# General transcription factor II-I (GTF2I), Bos taurus

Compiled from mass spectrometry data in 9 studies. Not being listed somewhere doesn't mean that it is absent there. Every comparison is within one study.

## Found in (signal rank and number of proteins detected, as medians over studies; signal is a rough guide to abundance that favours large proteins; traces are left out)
anterior pituitary — no. 750 of 3800 (1 study)
arcuate nucleus — no. 1200 of 4300 (1 study)
testis — no. 1300 of 4400 (1 study)
rumen epithelium — no. 1500 of 3000 (1 study)
kidney — no. 2100 of 5200 (1 study)
blastocyst — no. 1400 of 2200 (2 studies, 1200 to 1500)
myoblasts — no. 2300 of 4800 (1 study)
MDBK cells — no. 1900 of 3100 (1 study)
MDBK cells (Bos taurus with Caprine alphaherpesvirus 1) — no. 2100 of 3100 (1 study)